## LOC_Os10g40540 – 3-hydroxyisobutyryl-CoA hydrolase in Oryza sativa

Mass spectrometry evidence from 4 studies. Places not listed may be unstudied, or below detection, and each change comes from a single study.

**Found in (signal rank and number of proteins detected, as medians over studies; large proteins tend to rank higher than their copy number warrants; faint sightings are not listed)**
leaf (Oryza sativa with Magnaporthe oryzae) — no. 740 of 2300 (1 study)
leaf — no. 1700 of 6200 (3 studies, 1200 to 3000)
anther — no. 1200 of 2000 (1 study)